## C-type LECtin (clec-52), Caenorhabditis elegans [Q17452]

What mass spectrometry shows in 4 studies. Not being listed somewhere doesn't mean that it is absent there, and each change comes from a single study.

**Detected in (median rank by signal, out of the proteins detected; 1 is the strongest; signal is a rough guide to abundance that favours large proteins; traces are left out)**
- larva [#2000 of 3300 (1 study)]

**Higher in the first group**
- UV-B (60 mJ/cm2, 6 h) vs mock treatment [whole L1 larvae of Caenorhabditis elegans lin-52(n771) mutants]: 1.9x (n=5)
- day 5 vs day 1 of adulthood, wild type [whole adult C. elegans worms]: 1.8x (n=4)
- daf-2(e1370) vs wild type, both at day 15 of adulthood [whole adult C. elegans worms]: 7x (n=4)
- tif-1A RNAi vs control RNAi at adult day 12 [whole adult Caenorhabditis elegans worms fed E. coli HT115]: quantified only in tif-1A day 12 (n=5)

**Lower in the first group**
- lin-52(n771) mutant vs wild type, both mock-treated [whole L1 larvae of Caenorhabditis elegans]: 1.8x (n=5)
- day 15 vs day 1 of adulthood, wild type [whole adult C. elegans worms]: 4.4x (n=4)